## Hsp90β-knockout HEK293T cells after four days at 39 °C compared with 37 °C (1 to 483 of 1451)

HEK293T cells lacking the constitutive cytosolic chaperone Hsp90β (HSP90AB1 knocked out by CRISPR/Cas9) were kept at 39 °C for four days and compared with the same cells at 37 °C. Prolonged mild heat activates HSF1 and, in normal cells, leads to larger cell size and more translation.

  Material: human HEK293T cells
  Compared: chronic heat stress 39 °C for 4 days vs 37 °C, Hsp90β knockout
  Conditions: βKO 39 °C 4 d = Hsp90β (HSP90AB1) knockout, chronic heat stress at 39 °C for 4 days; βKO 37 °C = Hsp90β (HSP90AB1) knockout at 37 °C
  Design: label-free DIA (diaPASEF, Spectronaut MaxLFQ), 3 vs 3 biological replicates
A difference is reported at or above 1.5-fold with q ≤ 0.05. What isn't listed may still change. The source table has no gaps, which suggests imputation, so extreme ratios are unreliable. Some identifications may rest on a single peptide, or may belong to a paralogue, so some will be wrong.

Of 7943 proteins compared, 704 were higher and 747 lower in “βKO 39 °C 4 d” than in “βKO 37 °C”.

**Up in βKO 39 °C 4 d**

| Gene | Fold | Same direction in | q |
| --- | --- | --- | --- |
| TRIM6 | 22-fold | 3/3 | 0.008 |
| EPN2 | 13-fold | 3/3 | 0.0001 |
| CLDN12 | 12-fold | 3/3 | 6e-05 |
| FILIP1L | 12-fold | 3/3 | 0.0001 |
| MRPL54 | 11-fold | 3/3 | 0.006 |
| LGALS1 | 10-fold | 3/3 | 7e-06 |
| GRK5 | 8.7-fold | 3/3 | 0.001 |
| HSPB8 | 8.1-fold | 3/3 | 0.003 |
| CDKN1A | 7.9-fold | 3/3 | 3e-05 |
| STK33 | 7.2-fold | 3/3 | 0.02 |
| ACTA2 | 6.5-fold | 3/3 | 7e-05 |
| HMGN3 | 6-fold | 3/3 | 0.002 |
| GGT3P/GGT1 | 5.7-fold | 3/3 | 9e-06 |
| TMEM50B | 5.7-fold | 3/3 | 0.0004 |
| MTRES1 | 5.5-fold | 3/3 | 0.02 |
| TMEM258 | 5.5-fold | 3/3 | 7e-05 |
| ANXA1 | 5.2-fold | 3/3 | 1e-05 |
| SLC2A3/SLC2A14 | 5.2-fold | 3/3 | 0.0003 |
| CA5B | 5.2-fold | 3/3 | 0.0003 |
| CRELD1 | 5-fold | 3/3 | 1e-05 |
| TMEM254 | 5-fold | 3/3 | 0.0002 |
| SPATA18 | 4.8-fold | 3/3 | 0.002 |
| S100A1 | 4.7-fold | 3/3 | 0.0002 |
| CD70 | 4.7-fold | 3/3 | 3e-05 |
| HIDE1 | 4.4-fold | 3/3 | 0.002 |
| FHIT | 4.3-fold | 3/3 | 5e-05 |
| KREMEN1 | 4.2-fold | 3/3 | 0.03 |
| ARF5 | 4.1-fold | 3/3 | 0.0003 |
| PKD2 | 4-fold | 3/3 | 0.0004 |
| ICAM5 | 4-fold | 3/3 | 0.0004 |
| LAMB2 | 4-fold | 3/3 | 1e-05 |
| PKMYT1 | 3.9-fold | 3/3 | 0.003 |
| KRT8 | 3.9-fold | 3/3 | 1e-05 |
| DNAJC25 | 3.8-fold | 3/3 | 0.003 |
| GLT8D1 | 3.7-fold | 3/3 | 5e-05 |
| EIF4A2 | 3.7-fold | 3/3 | 8e-06 |
| PAQR3 | 3.6-fold | 3/3 | 0.004 |
| ARSA | 3.6-fold | 3/3 | 1e-05 |
| TTC39A | 3.6-fold | 3/3 | 0.006 |
| PRPH | 3.6-fold | 3/3 | 4e-05 |
| MAPDA | 3.6-fold | 3/3 | 0.002 |
| CYP2U1 | 3.6-fold | 3/3 | 2e-05 |
| PTGIS | 3.5-fold | 3/3 | 0.002 |
| NT5C1A | 3.4-fold | 3/3 | 0.007 |
| ZNF319 | 3.4-fold | 3/3 | 0.02 |
| HPSE | 3.4-fold | 3/3 | 0.0005 |
| CPEB4 | 3.4-fold | 3/3 | 0.009 |
| KRT18 | 3.4-fold | 3/3 | 8e-06 |
| SGCB | 3.3-fold | 3/3 | 0.01 |
| MICAL1 | 3.3-fold | 3/3 | 4e-05 |
| SIAE | 3.3-fold | 3/3 | 7e-06 |
| COL6A2 | 3.3-fold | 3/3 | 0.0001 |
| TUBD1 | 3.2-fold | 3/3 | 0.0008 |
| ART5 | 3.2-fold | 3/3 | 4e-05 |
| TYMP | 3.2-fold | 3/3 | 0.006 |
| ENSEMBL:ENSBTAP00000024146 | 3.2-fold | 3/3 | 3e-05 |
| CYRIA | 3.2-fold | 3/3 | 0.002 |
| FUOM | 3.2-fold | 3/3 | 6e-05 |
| FDXR | 3.2-fold | 3/3 | 9e-06 |
| SLC12A4 | 3.2-fold | 3/3 | 1e-05 |
| MANBA | 3.2-fold | 3/3 | 7e-06 |
| PLIN2 | 3.1-fold | 3/3 | 4e-05 |
| TPP1 | 3.1-fold | 3/3 | 8e-06 |
| HLA-DPA1 | 3.1-fold | 3/3 | 0.0003 |
| SAT2 | 3-fold | 3/3 | 0.001 |
| GSN | 3-fold | 3/3 | 8e-06 |
| SULT1A1 | 3-fold | 3/3 | 9e-06 |
| RIC8B | 3-fold | 3/3 | 0.004 |
| TNFRSF10B | 3-fold | 3/3 | 8e-05 |
| ZNF503 | 3-fold | 3/3 | 0.0003 |
| GUCY1A2 | 3-fold | 3/3 | 0.04 |
| PBXIP1 | 2.9-fold | 3/3 | 8e-06 |
| CLU | 2.9-fold | 3/3 | 0.0003 |
| PEX7 | 2.9-fold | 3/3 | 0.01 |
| LIMCH1 | 2.9-fold | 3/3 | 0.0001 |
| CTBS | 2.9-fold | 3/3 | 0.0003 |
| PKNOX1 | 2.9-fold | 3/3 | 0.02 |
| B4GALNT1 | 2.9-fold | 3/3 | 0.002 |
| NMRK1 | 2.9-fold | 3/3 | 0.002 |
| STK11 | 2.9-fold | 3/3 | 0.02 |
| GPRC5C | 2.9-fold | 3/3 | 0.001 |
| SH3BGRL3 | 2.9-fold | 3/3 | 2e-05 |
| HSPB1 | 2.9-fold | 3/3 | 1e-05 |
| ALDH1A1 | 2.8-fold | 3/3 | 0.0002 |
| MLLT11 | 2.8-fold | 3/3 | 0.01 |
| SNCG | 2.8-fold | 3/3 | 0.0001 |
| SYNM | 2.8-fold | 3/3 | 0.004 |
| BAX | 2.8-fold | 3/3 | 1e-05 |
| NES | 2.8-fold | 3/3 | 3e-05 |
| CSPG4 | 2.8-fold | 3/3 | 2e-05 |
| RBP1 | 2.8-fold | 3/3 | 1e-05 |
| TP53I3 | 2.7-fold | 3/3 | 8e-06 |
| YJU2B | 2.7-fold | 3/3 | 0.05 |
| ENSEMBL:ENSBTAP00000037665 | 2.7-fold | 3/3 | 0.0001 |
| RASA4 | 2.7-fold | 3/3 | 0.05 |
| GIPC3 | 2.7-fold | 3/3 | 1e-05 |
| RBM18 | 2.7-fold | 3/3 | 0.003 |
| FAM221A | 2.7-fold | 3/3 | 0.003 |
| CCDC117 | 2.7-fold | 3/3 | 0.003 |
| RRM2B | 2.7-fold | 3/3 | 2e-05 |
| ACSF2 | 2.7-fold | 3/3 | 1e-05 |
| DCUN1D3 | 2.7-fold | 3/3 | 0.05 |
| CLSTN3 | 2.7-fold | 3/3 | 0.003 |
| ENO2 | 2.7-fold | 3/3 | 9e-06 |
| EMC9 | 2.6-fold | 3/3 | 0.006 |
| ZMAT3 | 2.6-fold | 3/3 | 0.0002 |
| UGGT2 | 2.6-fold | 3/3 | 0.0002 |
| DNAJC3 | 2.6-fold | 3/3 | 0.002 |
| GALNS | 2.6-fold | 3/3 | 9e-05 |
| HLA-DRB1 | 2.6-fold | 3/3 | 0.0005 |
| LRP1 | 2.6-fold | 3/3 | 1e-05 |
| SLC41A3 | 2.6-fold | 3/3 | 0.0003 |
| FBXO2 | 2.6-fold | 3/3 | 1e-05 |
| SLC2A10 | 2.6-fold | 3/3 | 0.0003 |
| MRC2 | 2.6-fold | 3/3 | 9e-05 |
| MSX2 | 2.6-fold | 3/3 | 0.0005 |
| TMCC3 | 2.5-fold | 3/3 | 0.0002 |
| LRIG2 | 2.5-fold | 3/3 | 0.005 |
| SLC67A1 | 2.5-fold | 3/3 | 9e-06 |
| SLC26A11 | 2.5-fold | 3/3 | 0.01 |
| MELTF | 2.5-fold | 3/3 | 1e-05 |
| MVP | 2.5-fold | 3/3 | 0.0005 |
| ITGA8 | 2.5-fold | 3/3 | 0.04 |
| FUCA1 | 2.5-fold | 3/3 | 3e-05 |
| CCM2 | 2.5-fold | 3/3 | 0.0005 |
| SAMD11 | 2.5-fold | 3/3 | 0.0005 |
| RECK | 2.5-fold | 3/3 | 0.003 |
| LRRC4B | 2.5-fold | 3/3 | 0.008 |
| CALU | 2.5-fold | 3/3 | 6e-05 |
| GON7 | 2.5-fold | 3/3 | 0.02 |
| CBY1 | 2.4-fold | 3/3 | 0.008 |
| GSDME | 2.4-fold | 3/3 | 5e-05 |
| MFGE8 | 2.4-fold | 3/3 | 0.0006 |
| SLC12A7 | 2.4-fold | 3/3 | 0.01 |
| GALE | 2.4-fold | 3/3 | 1e-05 |
| FBLN1 | 2.4-fold | 3/3 | 6e-05 |
| HOXB6 | 2.4-fold | 3/3 | 0.002 |
| HOXA5 | 2.4-fold | 3/3 | 0.002 |
| CRIP2 | 2.4-fold | 3/3 | 9e-05 |
| POLD4 | 2.4-fold | 3/3 | 4e-05 |
| ZNF608 | 2.4-fold | 3/3 | 0.0004 |
| TCP11L1 | 2.4-fold | 3/3 | 3e-05 |
| NMNAT1 | 2.4-fold | 3/3 | 1e-05 |
| SLIT2 | 2.4-fold | 3/3 | 0.0001 |
| IFI30 | 2.4-fold | 3/3 | 0.0002 |
| ACP3 | 2.4-fold | 3/3 | 0.02 |
| REEP3 | 2.4-fold | 3/3 | 0.0009 |
| ENSEMBL:ENSBTAP00000034412 | 2.4-fold | 3/3 | 0.003 |
| PON2 | 2.4-fold | 3/3 | 2e-05 |
| BLOC1S6 | 2.4-fold | 3/3 | 0.0002 |
| PLEKHA1 | 2.4-fold | 3/3 | 0.003 |
| LGALS3 | 2.4-fold | 3/3 | 1e-05 |
| DUSP14 | 2.4-fold | 3/3 | 0.0003 |
| TMT1A | 2.3-fold | 3/3 | 2e-05 |
| NPC2 | 2.3-fold | 3/3 | 2e-05 |
| BASP1 | 2.3-fold | 3/3 | 0.005 |
| GAA | 2.3-fold | 3/3 | 1e-05 |
| GM2A | 2.3-fold | 3/3 | 9e-06 |
| NMES1 | 2.3-fold | 3/3 | 0.001 |
| ARAP3 | 2.3-fold | 3/3 | 0.008 |
| GNG12 | 2.3-fold | 3/3 | 0.002 |
| CNPY4 | 2.3-fold | 3/3 | 0.001 |
| POFUT2 | 2.3-fold | 3/3 | 0.0002 |
| P4HA1 | 2.3-fold | 3/3 | 1e-05 |
| SLC16A2 | 2.3-fold | 3/3 | 0.009 |
| DNAJB9 | 2.3-fold | 3/3 | 0.002 |
| RRAS | 2.3-fold | 3/3 | 3e-05 |
| LGALS3BP | 2.3-fold | 3/3 | 2e-05 |
| TIMP1 | 2.3-fold | 3/3 | 0.0001 |
| FAM114A1 | 2.3-fold | 3/3 | 2e-05 |
| ATP9A | 2.3-fold | 3/3 | 2e-05 |
| SMPD1 | 2.3-fold | 3/3 | 2e-05 |
| PRAF2 | 2.3-fold | 3/3 | 1e-05 |
| SGCE | 2.3-fold | 3/3 | 0.02 |
| ACYP1 | 2.3-fold | 3/3 | 1e-05 |
| OPTN | 2.3-fold | 3/3 | 2e-05 |
| CTSB | 2.3-fold | 3/3 | 1e-05 |
| STRIP2 | 2.3-fold | 3/3 | 0.0009 |
| SEPTIN5 | 2.2-fold | 3/3 | 0.0009 |
| HLA-C | 2.2-fold | 3/3 | 0.0008 |
| TM2D2 | 2.2-fold | 3/3 | 0.003 |
| PALM | 2.2-fold | 3/3 | 0.0001 |
| SUMF1 | 2.2-fold | 3/3 | 0.03 |
| CRYM | 2.2-fold | 3/3 | 0.02 |
| SFXN5 | 2.2-fold | 3/3 | 0.001 |
| TANGO2 | 2.2-fold | 3/3 | 9e-05 |
| TBC1D20 | 2.2-fold | 3/3 | 0.004 |
| LIN52 | 2.2-fold | 3/3 | 0.03 |
| C16orf86 | 2.2-fold | 3/3 | 0.0009 |
| EML2 | 2.2-fold | 3/3 | 4e-05 |
| RHOC | 2.2-fold | 3/3 | 1e-05 |
| IKBIP | 2.2-fold | 3/3 | 9e-06 |
| LMCD1 | 2.2-fold | 3/3 | 2e-05 |
| MOXD1 | 2.2-fold | 3/3 | 1e-05 |
| TRIOBP | 2.2-fold | 3/3 | 6e-05 |
| DNAJB4 | 2.2-fold | 3/3 | 2e-05 |
| PNPLA6 | 2.2-fold | 3/3 | 1e-05 |
| NINJ1 | 2.2-fold | 3/3 | 0.05 |
| RAB9B | 2.2-fold | 3/3 | 3e-05 |
| GDI1 | 2.2-fold | 3/3 | 9e-06 |
| TSC22D2 | 2.2-fold | 3/3 | 0.0001 |
| IER3IP1 | 2.2-fold | 3/3 | 0.006 |
| LMO7 | 2.2-fold | 3/3 | 0.005 |
| ITPRIP | 2.2-fold | 3/3 | 6e-05 |
| FAM169A | 2.1-fold | 3/3 | 2e-05 |
| SPARC | 2.1-fold | 3/3 | 0.0005 |
| PAM | 2.1-fold | 3/3 | 0.004 |
| GGT7 | 2.1-fold | 3/3 | 7e-05 |
| ACADVL | 2.1-fold | 3/3 | 4e-05 |
| FSTL1 | 2.1-fold | 3/3 | 0.0002 |
| ERMP1 | 2.1-fold | 3/3 | 9e-06 |
| GMPR | 2.1-fold | 3/3 | 0.01 |
| OTUB2 | 2.1-fold | 3/3 | 0.0005 |
| TMSB4X | 2.1-fold | 3/3 | 0.01 |
| MEGF8 | 2.1-fold | 3/3 | 0.005 |
| FUT8 | 2.1-fold | 3/3 | 0.003 |
| SRR | 2.1-fold | 3/3 | 1e-05 |
| MTARC2 | 2.1-fold | 3/3 | 7e-05 |
| ENSEMBL:ENSBTAP00000007350 | 2.1-fold | 3/3 | 0.0003 |
| PRKAR1A | 2.1-fold | 3/3 | 1e-05 |
| LPP | 2.1-fold | 3/3 | 4e-05 |
| FAM171A1 | 2.1-fold | 3/3 | 0.02 |
| ERAP2 | 2.1-fold | 3/3 | 1e-05 |
| CCDC92 | 2.1-fold | 3/3 | 0.001 |
| CPVL | 2.1-fold | 3/3 | 1e-05 |
| HLA-DMB | 2.1-fold | 3/3 | 0.003 |
| AHNAK2 | 2.1-fold | 3/3 | 0.0002 |
| PPP1R12C | 2.1-fold | 3/3 | 0.0006 |
| CRYL1 | 2.1-fold | 3/3 | 0.001 |
| CALCOCO1 | 2.1-fold | 3/3 | 0.001 |
| NRBP2 | 2.1-fold | 3/3 | 0.0003 |
| TMSB10 | 2.1-fold | 3/3 | 0.008 |
| ATF3 | 2.1-fold | 3/3 | 0.0009 |
| ABHD4 | 2.1-fold | 3/3 | 0.0004 |
| LMAN2L | 2.1-fold | 3/3 | 7e-05 |
| CNPY3 | 2.1-fold | 3/3 | 1e-05 |
| ITGA1 | 2.1-fold | 3/3 | 3e-05 |
| CLIP2 | 2.1-fold | 3/3 | 0.0002 |
| PPP1R1A | 2.1-fold | 3/3 | 0.03 |
| P4HA2 | 2.1-fold | 3/3 | 2e-05 |
| KLC3 | 2-fold | 3/3 | 0.001 |
| KCNAB2 | 2-fold | 3/3 | 0.0001 |

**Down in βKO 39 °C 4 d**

| Gene | Fold | Same direction in | q |
| --- | --- | --- | --- |
| RBM3 | 12-fold | 3/3 | 7e-06 |
| ENDOG | 10-fold | 3/3 | 0.0001 |
| SLC7A11 | 9.9-fold | 3/3 | 4e-05 |
| ALDH1L2 | 6.8-fold | 3/3 | 9e-06 |
| BCL7B | 6.6-fold | 3/3 | 0.01 |
| UQCC5 | 6.2-fold | 3/3 | 0.0008 |
| TUBA4A | 6.1-fold | 3/3 | 0.004 |
| NOL12 | 5.9-fold | 3/3 | 0.0006 |
| ATRIP | 5.9-fold | 3/3 | 5e-05 |
| YDJC | 5.8-fold | 3/3 | 0.004 |
| ELP4 | 5.3-fold | 3/3 | 0.005 |
| HMGCS1 | 5.2-fold | 3/3 | 8e-06 |
| SETD4 | 4.9-fold | 3/3 | 1e-05 |
| DCAF16 | 4.7-fold | 3/3 | 1e-05 |
| EIF4EBP1 | 4.3-fold | 3/3 | 0.002 |
| NOA1 | 4.1-fold | 3/3 | 2e-05 |
| LCMT2 | 4.1-fold | 3/3 | 0.03 |
| EEF2KMT | 4-fold | 3/3 | 0.001 |
| C22orf39 | 3.8-fold | 3/3 | 0.04 |
| MNT | 3.8-fold | 3/3 | 0.02 |
| INA | 3.7-fold | 3/3 | 0.01 |
| RNF10 | 3.6-fold | 3/3 | 0.0003 |
| FAR2 | 3.5-fold | 3/3 | 0.0006 |
| RADX | 3.5-fold | 3/3 | 1e-05 |
| TSHZ3 | 3.5-fold | 3/3 | 0.0009 |
| RLIG1 | 3.5-fold | 3/3 | 9e-06 |
| SCD | 3.5-fold | 3/3 | 8e-05 |
| DPH1 | 3.5-fold | 3/3 | 2e-05 |
| RPS6KA4 | 3.5-fold | 3/3 | 0.003 |
| DDX51 | 3.4-fold | 3/3 | 1e-05 |
| THAP4 | 3.4-fold | 3/3 | 0.007 |
| CDKN2AIPNL | 3.4-fold | 3/3 | 0.0009 |
| DPH2 | 3.3-fold | 3/3 | 1e-05 |
| CTH | 3.3-fold | 3/3 | 3e-05 |
| ASNS | 3.2-fold | 3/3 | 1e-05 |
| TP53 | 3.2-fold | 3/3 | 9e-06 |
| URB2 | 3.2-fold | 3/3 | 2e-05 |
| RGPD8 | 3.2-fold | 3/3 | 0.0002 |
| FAR1 | 3.2-fold | 3/3 | 2e-05 |
| SAPCD2 | 3.1-fold | 3/3 | 0.001 |
| EEF1AKMT4 | 3.1-fold | 3/3 | 0.0001 |
| IDI1 | 3.1-fold | 3/3 | 2e-05 |
| ACAD8 | 3.1-fold | 3/3 | 7e-05 |
| TXNRD3 | 3.1-fold | 3/3 | 0.03 |
| PUS7 | 3.1-fold | 3/3 | 7e-06 |
| SQLE | 3.1-fold | 3/3 | 9e-06 |
| MARCKSL1 | 3-fold | 3/3 | 0.04 |
| CYP51A1 | 3-fold | 3/3 | 7e-06 |
| FDFT1 | 3-fold | 3/3 | 3e-05 |
| PLPP1 | 2.9-fold | 3/3 | 0.003 |
| GPATCH4 | 2.9-fold | 3/3 | 2e-05 |
| PPP1R3E | 2.9-fold | 3/3 | 0.01 |
| HK2 | 2.9-fold | 3/3 | 9e-06 |
| AMOT | 2.9-fold | 3/3 | 7e-06 |
| DHCR7 | 2.9-fold | 3/3 | 8e-06 |
| URB1 | 2.9-fold | 3/3 | 1e-05 |
| C8orf33 | 2.9-fold | 3/3 | 1e-05 |
| BCAT1 | 2.9-fold | 3/3 | 2e-05 |
| MTHFD1L | 2.8-fold | 3/3 | 7e-06 |
| ERAL1 | 2.8-fold | 3/3 | 1e-05 |
| SLC1A3 | 2.8-fold | 3/3 | 0.0002 |
| AMD1 | 2.8-fold | 3/3 | 0.002 |
| GNL3 | 2.8-fold | 3/3 | 8e-06 |
| MID1IP1 | 2.8-fold | 3/3 | 0.0008 |
| DPYS | 2.8-fold | 3/3 | 7e-05 |
| DYNC2H1 | 2.8-fold | 3/3 | 4e-05 |
| OXNAD1 | 2.7-fold | 3/3 | 0.02 |
| FASN | 2.7-fold | 3/3 | 7e-06 |
| SPRTN | 2.7-fold | 3/3 | 0.0002 |
| METTL2B | 2.7-fold | 3/3 | 8e-05 |
| POLR3G | 2.7-fold | 3/3 | 0.007 |
| KHK | 2.7-fold | 3/3 | 0.01 |
| PAK1IP1 | 2.7-fold | 3/3 | 0.0002 |
| NOB1 | 2.7-fold | 3/3 | 7e-05 |
| TFRC | 2.7-fold | 3/3 | 9e-06 |
| EARS2 | 2.7-fold | 3/3 | 1e-05 |
| NADK | 2.6-fold | 3/3 | 0.0003 |
| DHFR | 2.6-fold | 3/3 | 2e-05 |
| CDK5RAP1 | 2.6-fold | 3/3 | 5e-05 |
| SLC1A5 | 2.6-fold | 3/3 | 9e-06 |
| FASTKD3 | 2.6-fold | 3/3 | 0.0003 |
| SLC43A1 | 2.6-fold | 3/3 | 0.004 |
| GATA2 | 2.6-fold | 3/3 | 0.004 |
| CCDC86 | 2.6-fold | 3/3 | 4e-05 |
| CHDH | 2.6-fold | 3/3 | 1e-05 |
| DDX21 | 2.6-fold | 3/3 | 9e-06 |
| DTD2 | 2.6-fold | 3/3 | 0.0007 |
| SETD9 | 2.5-fold | 3/3 | 0.002 |
| SETD1B | 2.5-fold | 3/3 | 0.0008 |
| SETMAR | 2.5-fold | 3/3 | 0.005 |
| GPR50 | 2.5-fold | 3/3 | 0.005 |
| TIPIN | 2.5-fold | 3/3 | 3e-05 |
| TTC27 | 2.5-fold | 3/3 | 1e-05 |
| DDX11 | 2.5-fold | 3/3 | 3e-05 |
| EMG1 | 2.5-fold | 3/3 | 1e-05 |
| PPAN | 2.5-fold | 3/3 | 2e-05 |
| WRN | 2.5-fold | 3/3 | 0.0009 |
| CCDC18 | 2.5-fold | 3/3 | 0.01 |
| MMACHC | 2.5-fold | 3/3 | 0.001 |
| AARSD1 | 2.5-fold | 3/3 | 1e-05 |
| HACL1 | 2.4-fold | 3/3 | 1e-05 |
| TWNK | 2.4-fold | 3/3 | 0.002 |
| NOC4L | 2.4-fold | 3/3 | 1e-05 |
| SRM | 2.4-fold | 3/3 | 8e-06 |
| RPUSD4 | 2.4-fold | 3/3 | 0.02 |
| ZCCHC3 | 2.4-fold | 3/3 | 2e-05 |
| TSR1 | 2.4-fold | 3/3 | 8e-06 |
| NOL8 | 2.4-fold | 3/3 | 3e-05 |
| ZFAND1 | 2.4-fold | 3/3 | 0.0005 |
| UTP20 | 2.4-fold | 3/3 | 1e-05 |
| MTHFD2 | 2.4-fold | 3/3 | 8e-06 |
| RRP12 | 2.4-fold | 3/3 | 1e-05 |
| DGAT2 | 2.4-fold | 3/3 | 0.002 |
| YAE1 | 2.4-fold | 3/3 | 0.0005 |
| FPGS | 2.4-fold | 3/3 | 0.0003 |
| RIOK2 | 2.3-fold | 3/3 | 0.0004 |
| TFB2M | 2.3-fold | 3/3 | 1e-05 |
| CDC123 | 2.3-fold | 3/3 | 0.0002 |
| MYBBP1A | 2.3-fold | 3/3 | 8e-06 |
| GTPBP10 | 2.3-fold | 3/3 | 9e-06 |
| ALKBH3 | 2.3-fold | 3/3 | 0.002 |
| ARV1 | 2.3-fold | 3/3 | 0.0008 |
| IPO4 | 2.3-fold | 3/3 | 8e-06 |
| MTERF3 | 2.3-fold | 3/3 | 0.0002 |
| ZNF358 | 2.3-fold | 3/3 | 0.001 |
| GRPEL2 | 2.3-fold | 3/3 | 0.0006 |
| ALKBH1 | 2.3-fold | 3/3 | 8e-05 |
| SLX9 | 2.3-fold | 3/3 | 0.0001 |
| CLUH | 2.3-fold | 3/3 | 8e-06 |
| RSL24D1 | 2.3-fold | 3/3 | 1e-05 |
| NOC3L | 2.3-fold | 3/3 | 3e-05 |
| BYSL | 2.3-fold | 3/3 | 1e-05 |
| R3HDM4 | 2.3-fold | 3/3 | 0.02 |
| KIF15 | 2.3-fold | 3/3 | 0.003 |
| UBE2T | 2.3-fold | 3/3 | 0.0001 |
| ADI1 | 2.2-fold | 3/3 | 1e-05 |
| NEU3 | 2.2-fold | 3/3 | 0.007 |
| CEP68 | 2.2-fold | 3/3 | 0.03 |
| YTHDC2 | 2.2-fold | 3/3 | 1e-05 |
| NCR3LG1 | 2.2-fold | 3/3 | 4e-05 |
| UTP25 | 2.2-fold | 3/3 | 2e-05 |
| DYNC2I1 | 2.2-fold | 3/3 | 0.002 |
| MRTO4 | 2.2-fold | 3/3 | 9e-06 |
| CAMKV | 2.2-fold | 3/3 | 0.002 |
| ISG20L2 | 2.2-fold | 3/3 | 6e-05 |
| MVK | 2.2-fold | 3/3 | 0.0002 |
| NSUN6 | 2.2-fold | 3/3 | 7e-05 |
| ACSL4 | 2.2-fold | 3/3 | 1e-05 |
| ZNF444 | 2.2-fold | 3/3 | 0.002 |
| DNAJC25-GNG10 | 2.2-fold | 3/3 | 0.0007 |
| MARS2 | 2.2-fold | 3/3 | 2e-05 |
| PRMT9 | 2.2-fold | 3/3 | 0.0001 |
| FASTKD5 | 2.2-fold | 3/3 | 7e-05 |
| LDLR | 2.2-fold | 3/3 | 0.0002 |
| SLC38A1 | 2.2-fold | 3/3 | 0.0008 |
| DDX28 | 2.2-fold | 3/3 | 4e-05 |
| NSA2 | 2.2-fold | 3/3 | 1e-05 |
| PRORP | 2.1-fold | 3/3 | 2e-05 |
| ARMC6 | 2.1-fold | 3/3 | 0.0001 |
| ACADL | 2.1-fold | 3/3 | 0.007 |
| NOP53 | 2.1-fold | 3/3 | 1e-05 |
| PNO1 | 2.1-fold | 3/3 | 1e-05 |
| C11orf98 | 2.1-fold | 3/3 | 0.0008 |
| MIEF1 | 2.1-fold | 3/3 | 0.0001 |
| DHX37 | 2.1-fold | 3/3 | 2e-05 |
| FSAF1 | 2.1-fold | 3/3 | 0.0004 |
| DUSP9 | 2.1-fold | 3/3 | 1e-05 |
| FASTKD2 | 2.1-fold | 3/3 | 1e-05 |
| HELLS | 2.1-fold | 3/3 | 1e-05 |
| LLPH | 2.1-fold | 3/3 | 2e-05 |
| NOP14 | 2.1-fold | 3/3 | 6e-05 |
| RNF41 | 2.1-fold | 3/3 | 0.02 |
| SOX21 | 2.1-fold | 3/3 | 0.03 |
| PSAT1 | 2.1-fold | 3/3 | 1e-05 |
| NKAPD1 | 2.1-fold | 3/3 | 0.01 |
| DIMT1 | 2.1-fold | 3/3 | 3e-05 |
| CIRBP | 2.1-fold | 3/3 | 0.0002 |
| ATR | 2.1-fold | 3/3 | 0.0002 |
| NOLC1 | 2.1-fold | 3/3 | 2e-05 |
| SLC3A2 | 2.1-fold | 3/3 | 9e-06 |
| NFKBIL1 | 2.1-fold | 3/3 | 0.001 |
| PDCD2 | 2.1-fold | 3/3 | 0.0003 |
| ZNF397 | 2.1-fold | 3/3 | 0.01 |
| UQCC3 | 2.1-fold | 3/3 | 0.008 |
| WDR43 | 2.1-fold | 3/3 | 4e-05 |
| HGSNAT | 2.1-fold | 3/3 | 0.009 |
| RNF126 | 2.1-fold | 3/3 | 1e-05 |
| PRMT3 | 2.1-fold | 3/3 | 1e-05 |
| TIMELESS | 2.1-fold | 3/3 | 1e-05 |
| FASTKD1 | 2-fold | 3/3 | 0.0001 |
| NLN | 2-fold | 3/3 | 3e-05 |
| ANKRD16 | 2-fold | 3/3 | 0.0003 |
| PRMT1 | 2-fold | 3/3 | 0.0001 |
| SLC7A5 | 2-fold | 3/3 | 9e-05 |
| C15orf61 | 2-fold | 3/3 | 0.01 |
| MBNL2 | 2-fold | 3/3 | 0.001 |
| EIF2D | 2-fold | 3/3 | 2e-05 |
| ZNHIT2 | 2-fold | 3/3 | 9e-05 |
| NOL6 | 2-fold | 3/3 | 1e-05 |
| LTV1 | 2-fold | 3/3 | 0.0009 |
| RPUSD3 | 2-fold | 3/3 | 3e-05 |
| TEAD4 | 2-fold | 3/3 | 0.05 |
| SYT2 | 2-fold | 3/3 | 0.01 |
| EIF4G3 | 2-fold | 3/3 | 0.01 |
| LENG9 | 2-fold | 3/3 | 5e-05 |
| SRSF5 | 2-fold | 3/3 | 5e-05 |
| CAPN5 | 2-fold | 3/3 | 0.02 |
| RABEPK | 2-fold | 3/3 | 0.0002 |
| PTTG1 | 2-fold | 3/3 | 0.003 |
| URM1 | 2-fold | 3/3 | 3e-05 |
| DDX56 | 2-fold | 3/3 | 1e-05 |
| PDCD11 | 2-fold | 3/3 | 1e-05 |
| ACAT2 | 2-fold | 3/3 | 3e-05 |
| TSEN54 | 2-fold | 3/3 | 0.0006 |
| NKRF | 2-fold | 3/3 | 3e-05 |
| MRPS16 | 2-fold | 3/3 | 0.0001 |
| TIMM8B | 2-fold | 3/3 | 7e-05 |
| GNG4 | 2-fold | 3/3 | 0.04 |
| MRPL22 | 2-fold | 3/3 | 0.0001 |
| MRPL3 | 2-fold | 3/3 | 0.0002 |
| PUM3 | 2-fold | 3/3 | 2e-05 |
| AGO3 | 2-fold | 3/3 | 0.02 |
| FTSJ1 | 2-fold | 3/3 | 0.0002 |
| BCL2L12 | 2-fold | 3/3 | 0.0004 |
| UTP14A | 2-fold | 3/3 | 6e-05 |
| CHEK1 | 2-fold | 3/3 | 9e-05 |
| NSUN5 | 2-fold | 3/3 | 4e-05 |
| SLC2A1 | 2-fold | 3/3 | 0.0001 |
| GFM1 | 2-fold | 3/3 | 1e-05 |
| UTP11 | 2-fold | 3/3 | 0.0002 |
| RAD18 | 2-fold | 3/3 | 0.0002 |
| PKM | 2-fold | 3/3 | 0.0001 |
| KCTD3 | 2-fold | 3/3 | 0.001 |
| WDR75 | 2-fold | 3/3 | 9e-05 |
| DHCR24 | 2-fold | 3/3 | 4e-05 |
| RRS1 | 2-fold | 3/3 | 1e-05 |
| GTPBP6 | 1.9-fold | 3/3 | 4e-05 |
| NMRAL1 | 1.9-fold | 3/3 | 0.001 |
| RPF2 | 1.9-fold | 3/3 | 7e-05 |
| NOC2L | 1.9-fold | 3/3 | 4e-05 |
| MRPL20 | 1.9-fold | 3/3 | 0.0005 |

The small heat shock protein HSPB8, the cell-cycle inhibitor CDKN1A and galectin-1 are among the strongest increases. The cold-inducible RBM3 falls sharply, as do SLC7A11 and ALDH1L2.